WD repeat domain 73 (WDR73) in Sus scrofa

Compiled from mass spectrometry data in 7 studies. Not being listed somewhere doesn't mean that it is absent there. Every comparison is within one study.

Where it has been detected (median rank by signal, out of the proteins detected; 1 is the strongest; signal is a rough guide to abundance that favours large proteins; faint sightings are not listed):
- pancreatic ductal organoids — #2200 of 8300 (1 study)
- granulosa cells — #2500 of 4300 (1 study)
- pancreas — #3100 of 6000 (1 study)
- liver — #3600 of 5600 (1 study)
- endometrium — #3500 of 5100 (1 study)
- anterior pituitary cells — #4100 of 6400 (1 study)

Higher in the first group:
- 6 months vs 0 months old, large-body Lijiang pigs [longissimus dorsi muscle of large-body Lijiang pigs]: 1.7x (n=3)